Neurospora crassa eat-5, Cytochrome c oxidase subunit 13, mitochondrial

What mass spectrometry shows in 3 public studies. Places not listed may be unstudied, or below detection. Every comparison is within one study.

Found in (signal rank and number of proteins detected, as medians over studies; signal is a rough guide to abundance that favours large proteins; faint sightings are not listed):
- cultured cells	rank 740 of 3200 (2 studies, 680 to 790)
- mycelium	rank 1800 of 3600 (1 study)
- conidia	rank 1900 of 3600 (1 study)